**Proteins in untreated human DLD1 colorectal carcinoma cells (1 to 245 of 3434)**

DLD1 is a microsatellite-unstable human colorectal adenocarcinoma cell line carrying an activating KRAS mutation. Cells grown near confluence received vehicle (0.1% DMSO) for 2 hours before whole-cell lysis. Proteins were measured by label-free mass spectrometry as the untreated reference for a drug-combination study.

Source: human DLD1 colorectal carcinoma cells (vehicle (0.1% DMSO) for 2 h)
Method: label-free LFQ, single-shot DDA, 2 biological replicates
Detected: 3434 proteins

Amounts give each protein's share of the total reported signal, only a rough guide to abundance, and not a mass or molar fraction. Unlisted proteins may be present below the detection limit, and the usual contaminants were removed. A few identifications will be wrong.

Rank,Symbol,Protein,Share (%)
1,HSP90AB1,Heat shock protein HSP 90-beta,2.5
2,GAPDH,Glyceraldehyde-3-phosphate dehydrogenase,2.2
3,ACTB,"Actin, cytoplasmic 1",2.1
4,PKM,Pyruvate kinase PKM,1.5
5,ENO1,Alpha-enolase,1.5
6,HSPA8,Heat shock cognate 71 kDa protein,1.5
7,KRT8,"Keratin, type II cytoskeletal 8",1.3
8,TUBA1B,Tubulin alpha-1B chain,1.3
9,EEF1A1/EEF1A1P5,Elongation factor 1-alpha 1,1
10,EEF2,Elongation factor 2,1
11,TUBB4B,Tubulin beta-4B chain,0.96
12,HSPD1,"60 kDa heat shock protein, mitochondrial",0.95
13,PRDX1,Peroxiredoxin-1,0.89
14,LDHB,L-lactate dehydrogenase B chain,0.79
15,ALDOA,Fructose-bisphosphate aldolase A,0.78
16,LDHA,L-lactate dehydrogenase A chain,0.77
17,HSP90AA1,Heat shock protein HSP 90-alpha,0.74
18,PPIA,Peptidyl-prolyl cis-trans isomerase A,0.72
19,TPI1,Triosephosphate isomerase,0.69
20,KRT18,"Keratin, type I cytoskeletal 18",0.6
21,NPM1,Nucleophosmin,0.6
22,CFL1,Cofilin-1,0.55
23,NCL,Nucleolin,0.54
24,FASN,Fatty acid synthase,0.5
25,HNRNPK,Heterogeneous nuclear ribonucleoprotein K,0.49
26,AHNAK,Neuroblast differentiation-associated protein AHNAK,0.49
27,H2BC9/H2BC18,Histone H2B type 1-H,0.47
28,ANXA2/ANXA2P2,Annexin A2,0.47
29,NME2,Nucleoside diphosphate kinase B,0.47
30,HNRNPA2B1,Heterogeneous nuclear ribonucleoproteins A2/B1,0.45
31,HNRNPA1,Heterogeneous nuclear ribonucleoprotein A1,0.45
32,EIF4A1,Eukaryotic initiation factor 4A-I,0.42
33,PFN1,Profilin-1,0.42
34,MYH9,Myosin-9,0.4
35,PGK1,Phosphoglycerate kinase 1,0.39
36,EIF5A/EIF5AL1,Eukaryotic translation initiation factor 5A-1,0.39
37,CLTC,Clathrin heavy chain 1,0.39
38,HSPA9,"Stress-70 protein, mitochondrial",0.38
39,YWHAZ,14-3-3 protein zeta/delta,0.38
40,MDH2,"Malate dehydrogenase, mitochondrial",0.37
41,H2AC14/H2AC12/H2AJ/…,Histone H2A type 1-J,0.37
42,KRT19,"Keratin, type I cytoskeletal 19",0.37
43,CALM3/CALM2/CALM1,Calmodulin-3,0.37
44,HMGB1,High mobility group protein B1,0.36
45,VCP,Transitional endoplasmic reticulum ATPase,0.34
46,HSPA5,Endoplasmic reticulum chaperone BiP,0.33
47,CCT2,T-complex protein 1 subunit beta,0.32
48,PLEC,Plectin,0.29
49,HSPE1,"10 kDa heat shock protein, mitochondrial",0.29
50,FLNA,Filamin-A,0.29
51,SPTBN1,"Spectrin beta chain, non-erythrocytic 1",0.29
52,HNRNPH1,Heterogeneous nuclear ribonucleoprotein H,0.28
53,YWHAE,14-3-3 protein epsilon,0.28
54,H4C1,Histone H4,0.28
55,LMNA,Prelamin-A/C,0.28
56,RPLP2,Large ribosomal subunit protein P2,0.28
57,RACK1,Small ribosomal subunit protein RACK1,0.28
58,STIP1,Stress-induced-phosphoprotein 1,0.28
59,RPL4,Large ribosomal subunit protein uL4,0.28
60,PA2G4,Proliferation-associated protein 2G4,0.27
61,HNRNPU,Heterogeneous nuclear ribonucleoprotein U,0.27
62,PABPC1,Polyadenylate-binding protein 1,0.27
63,PDIA3,Protein disulfide-isomerase A3,0.27
64,ATP5F1B,"ATP synthase F(1) complex subunit beta, mitochondrial",0.26
65,HNRNPM,Heterogeneous nuclear ribonucleoprotein M,0.25
66,CSE1L,Exportin-2,0.25
67,RPL7A,Large ribosomal subunit protein eL8,0.25
68,GPI,Glucose-6-phosphate isomerase,0.25
69,HSP90B1,Endoplasmin,0.25
70,RAN,GTP-binding nuclear protein Ran,0.25
71,PCBP1,Poly(rC)-binding protein 1,0.24
72,RPSA,Small ribosomal subunit protein uS2,0.24
73,CCT4,T-complex protein 1 subunit delta,0.24
74,RPL6,Large ribosomal subunit protein eL6,0.24
75,RPL5,Large ribosomal subunit protein uL18,0.23
76,RPS3A,Small ribosomal subunit protein eS1,0.23
77,RPS8,Small ribosomal subunit protein eS8,0.23
78,YBX1,Y-box-binding protein 1,0.23
79,CCT8,T-complex protein 1 subunit theta,0.22
80,ATP5F1A,"ATP synthase F(1) complex subunit alpha, mitochondrial",0.22
81,SLC25A6,ADP/ATP translocase 3,0.21
82,ACTA1/ACTC1,"Actin, alpha skeletal muscle",0.21
83,PGAM1,Phosphoglycerate mutase 1,0.21
84,DDX5,Probable ATP-dependent RNA helicase DDX5,0.2
85,SYNCRIP,Heterogeneous nuclear ribonucleoprotein Q,0.2
86,RPL3,Large ribosomal subunit protein uL3,0.2
87,AHCY,Adenosylhomocysteinase,0.2
88,P4HB,Protein disulfide-isomerase,0.2
89,PPIB,Peptidyl-prolyl cis-trans isomerase B,0.2
90,VDAC1,Non-selective voltage-gated ion channel VDAC1,0.2
91,CCT3,T-complex protein 1 subunit gamma,0.2
92,LRPPRC,"Leucine-rich PPR motif-containing protein, mitochondrial",0.2
93,RPL7,Large ribosomal subunit protein uL30,0.2
94,HNRNPL,Heterogeneous nuclear ribonucleoprotein L,0.2
95,TUBB,Tubulin beta chain,0.19
96,CALR,Calreticulin,0.19
97,KHSRP,Far upstream element-binding protein 2,0.19
98,ILF3,Interleukin enhancer-binding factor 3,0.19
99,FABP5,Fatty acid-binding protein 5,0.18
100,PPA1,Inorganic pyrophosphatase,0.18
101,HSPA4,Heat shock 70 kDa protein 4,0.18
102,XRCC6,X-ray repair cross-complementing protein 6,0.18
103,UGDH,UDP-glucose 6-dehydrogenase,0.18
104,RPS3,Small ribosomal subunit protein uS3,0.18
105,EEF1G,Elongation factor 1-gamma,0.18
106,IDH1,Isocitrate dehydrogenase [NADP] cytoplasmic,0.18
107,TUFM,"Elongation factor Tu, mitochondrial",0.18
108,HNRNPA3,Heterogeneous nuclear ribonucleoprotein A3,0.18
109,XRCC5,X-ray repair cross-complementing protein 5,0.18
110,CCT5,T-complex protein 1 subunit epsilon,0.17
111,FLNB,Filamin-B,0.17
112,GOT2,"Aspartate aminotransferase, mitochondrial",0.17
113,RPS12,Small ribosomal subunit protein eS12,0.17
114,SFPQ,"Splicing factor, proline- and glutamine-rich",0.17
115,PARK7,Parkinson disease protein 7,0.17
116,GSTP1,Glutathione S-transferase P,0.17
117,UBA1,Ubiquitin-like modifier-activating enzyme 1,0.17
118,PEBP1,Phosphatidylethanolamine-binding protein 1,0.17
119,TRIM28,Transcription intermediary factor 1-beta,0.17
120,HNRNPC,Heterogeneous nuclear ribonucleoproteins C1/C2,0.17
121,SPTAN1,"Spectrin alpha chain, non-erythrocytic 1",0.17
122,HSPA1B/HSPA1A,Heat shock 70 kDa protein 1B,0.17
123,TXN,Thioredoxin,0.17
124,RPL27,Large ribosomal subunit protein eL27,0.17
125,RPL18,Large ribosomal subunit protein eL18,0.16
126,RPL12,Large ribosomal subunit protein uL11,0.16
127,EPRS1,Bifunctional glutamate/proline--tRNA ligase,0.16
128,RPS2,Small ribosomal subunit protein uS5,0.16
129,RPS4X,"Small ribosomal subunit protein eS4, X isoform",0.16
130,DYNC1H1,Cytoplasmic dynein 1 heavy chain 1,0.16
131,RPS9,Small ribosomal subunit protein uS4,0.15
132,SET,Protein SET,0.15
133,ACLY,ATP-citrate synthase,0.15
134,RPL10A,Large ribosomal subunit protein uL1,0.15
135,RPL13,Large ribosomal subunit protein eL13,0.15
136,LGALS3,Galectin-3,0.15
137,EEF1D,Elongation factor 1-delta,0.15
138,WDR1,WD repeat-containing protein 1,0.15
139,CCT7,T-complex protein 1 subunit eta,0.15
140,TCP1,T-complex protein 1 subunit alpha,0.15
141,KPNB1,Importin subunit beta-1,0.15
142,PRDX6,Peroxiredoxin-6,0.15
143,NAP1L1,Nucleosome assembly protein 1-like 1,0.14
144,PHGDH,D-3-phosphoglycerate dehydrogenase,0.14
145,CCT6A,T-complex protein 1 subunit zeta,0.14
146,LMNB1,Lamin-B1,0.14
147,PCNA,Proliferating cell nuclear antigen,0.14
148,H1-2,Histone H1.2,0.13
149,MDH1,"Malate dehydrogenase, cytoplasmic",0.13
150,RPL17,Large ribosomal subunit protein uL22,0.13
151,DHX9,ATP-dependent RNA helicase A,0.13
152,RPL15,Large ribosomal subunit protein eL15,0.13
153,TMSB4X,Thymosin beta-4,0.13
154,PSAT1,Phosphoserine aminotransferase,0.13
155,DDX39A,ATP-dependent RNA helicase DDX39A,0.13
156,RPS27A/UBA52/UBB/…,Ubiquitin-ribosomal protein eS31 fusion protein,0.13
157,CLIC1,Chloride intracellular channel protein 1,0.13
158,RPS19,Small ribosomal subunit protein eS19,0.13
159,RPLP0/RPLP0P6,Large ribosomal subunit protein uL10,0.13
160,G6PD,Glucose-6-phosphate 1-dehydrogenase,0.13
161,PRDX2,Peroxiredoxin-2,0.13
162,TALDO1,Transaldolase,0.12
163,VARS1,Valine--tRNA ligase,0.12
164,YWHAB,14-3-3 protein beta/alpha,0.12
165,ATIC,Bifunctional purine biosynthesis protein ATIC,0.12
166,SOD1,Superoxide dismutase [Cu-Zn],0.12
167,PTGES3,Prostaglandin E synthase 3,0.12
168,PAICS,Bifunctional phosphoribosylaminoimidazole carboxylase/phosphoribosylaminoimidazole succinocarboxamide synthetase,0.12
169,TPM3,Tropomyosin alpha-3 chain,0.12
170,HNRNPF,Heterogeneous nuclear ribonucleoprotein F,0.12
171,YWHAQ,14-3-3 protein theta,0.12
172,RPS18,Small ribosomal subunit protein uS13,0.12
173,TKT,Transketolase,0.12
174,GANAB,Neutral alpha-glucosidase AB,0.12
175,PRKDC,DNA-dependent protein kinase catalytic subunit,0.11
176,PRDX5,"Peroxiredoxin-5, mitochondrial",0.11
177,IDH2,"Isocitrate dehydrogenase [NADP], mitochondrial",0.11
178,PSMA1,Proteasome subunit alpha type-1,0.11
179,IPO5,Importin-5,0.11
180,EIF3A,Eukaryotic translation initiation factor 3 subunit A,0.11
181,GDI2,Rab GDP dissociation inhibitor beta,0.11
182,MATR3,Matrin-3,0.11
183,IMPDH2,Inosine-5'-monophosphate dehydrogenase 2,0.11
184,RPS16,Small ribosomal subunit protein uS9,0.11
185,PTBP1,Polypyrimidine tract-binding protein 1,0.11
186,SFN,14-3-3 protein sigma,0.11
187,RPL32,Large ribosomal subunit protein eL32,0.11
188,MTHFD1,"C-1-tetrahydrofolate synthase, cytoplasmic",0.11
189,NONO,Non-POU domain-containing octamer-binding protein,0.11
190,RPS11,Small ribosomal subunit protein uS17,0.11
191,PGD,"6-phosphogluconate dehydrogenase, decarboxylating",0.11
192,EIF4G1,Eukaryotic translation initiation factor 4 gamma 1,0.11
193,RANBP1,Ran-specific GTPase-activating protein,0.11
194,RPS21,Small ribosomal subunit protein eS21,0.1
195,EEF1B2,Elongation factor 1-beta,0.1
196,HNRNPD,Heterogeneous nuclear ribonucleoprotein D0,0.1
197,ATP1A1,Sodium/potassium-transporting ATPase subunit alpha-1,0.1
198,PSMA7,Proteasome subunit alpha type-7,0.1
199,GFPT1,Glutamine--fructose-6-phosphate aminotransferase [isomerizing] 1,0.1
200,RPS13,Small ribosomal subunit protein uS15,0.1
201,SSB,Lupus La protein,0.1
202,PTMA,Prothymosin alpha,0.1
203,RPS20,Small ribosomal subunit protein uS10,0.1
204,ARHGDIA,Rho GDP-dissociation inhibitor 1,0.098
205,VDAC2,Non-selective voltage-gated ion channel VDAC2,0.098
206,PRDX3,"Thioredoxin-dependent peroxide reductase, mitochondrial",0.098
207,PRMT1,Protein arginine N-methyltransferase 1,0.097
208,VIL1,Villin-1,0.096
209,TMSB10,Thymosin beta-10,0.095
210,OLA1,Obg-like ATPase 1,0.095
211,TBCA,Tubulin-specific chaperone A,0.095
212,H2BC17/H2BC3/H2BC26/…,Histone H2B type 1-O,0.094
213,TPM4,Tropomyosin alpha-4 chain,0.094
214,RPL8,Large ribosomal subunit protein uL2,0.094
215,RPS6,Small ribosomal subunit protein eS6,0.094
216,ST13/ST13P4/ST13P5,Hsc70-interacting protein,0.093
217,PARP1,Poly [ADP-ribose] polymerase 1,0.093
218,MIF,Macrophage migration inhibitory factor,0.092
219,TFRC,Transferrin receptor protein 1,0.091
220,ACAA2,"3-ketoacyl-CoA thiolase, mitochondrial",0.091
221,PDIA4,Protein disulfide-isomerase A4,0.091
222,PCBP2,Poly(rC)-binding protein 2,0.09
223,NASP,Nuclear autoantigenic sperm protein,0.09
224,RPS14,Small ribosomal subunit protein uS11,0.088
225,XPO1,Exportin-1,0.088
226,CTSD,Cathepsin D,0.088
227,STRAP,Serine-threonine kinase receptor-associated protein,0.088
228,SUPT16H,FACT complex subunit SPT16,0.087
229,PHB1,Prohibitin 1,0.087
230,NUDC,Nuclear migration protein nudC,0.087
231,VCL,Vinculin,0.086
232,DSP,Desmoplakin,0.085
233,PSMA5,Proteasome subunit alpha type-5,0.085
234,DDX3X,ATP-dependent RNA helicase DDX3X,0.084
235,EIF3B,Eukaryotic translation initiation factor 3 subunit B,0.084
236,HSPB1,Heat shock protein beta-1,0.084
237,FBL,rRNA 2'-O-methyltransferase fibrillarin,0.083
238,SERBP1,SERPINE1 mRNA-binding protein 1,0.083
239,RPL27A,Large ribosomal subunit protein uL15,0.082
240,G3BP1,Ras GTPase-activating protein-binding protein 1,0.082
241,PSMA6,Proteasome subunit alpha type-6,0.081
242,NACA,Nascent polypeptide-associated complex subunit alpha,0.081
243,CBX3,Chromobox protein homolog 3,0.081
244,RPS15A,Small ribosomal subunit protein uS8,0.081
245,PHB2,Prohibitin-2,0.08

HSP90AB1, GAPDH, actin and the glycolytic enzymes PKM and ENO1 are the most abundant proteins, followed by keratin 8 and tubulin. Both lactate dehydrogenase chains (LDHA and LDHB) rank high at similar levels.